adrbk2 G protein-coupled receptor kinase in Danio rerio

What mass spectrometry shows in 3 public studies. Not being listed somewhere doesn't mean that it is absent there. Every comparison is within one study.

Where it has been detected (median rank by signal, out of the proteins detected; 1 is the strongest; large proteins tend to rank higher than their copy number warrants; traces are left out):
• embryo  no. 3400 of 7700 (1 study)
• larva  no. 3200 of 6000 (1 study)
• larval trunk  no. 3700 of 5700 (1 study)